## A0ABI7XR57 – Ig-like domain-containing protein in Felis catus

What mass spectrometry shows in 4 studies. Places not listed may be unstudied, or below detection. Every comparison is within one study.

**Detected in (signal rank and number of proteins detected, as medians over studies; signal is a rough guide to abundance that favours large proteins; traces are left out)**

blood serum — rank 48 of 140 (1 study)
renal medulla — rank 210 of 2400 (1 study)
renal cortex — rank 600 of 2600 (1 study)
brain — rank 700 of 1300 (1 study)

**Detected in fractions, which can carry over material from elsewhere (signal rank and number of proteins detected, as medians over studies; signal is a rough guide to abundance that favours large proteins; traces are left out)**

kidney, amyloid fibril extract — rank 46 of 390 (1 study)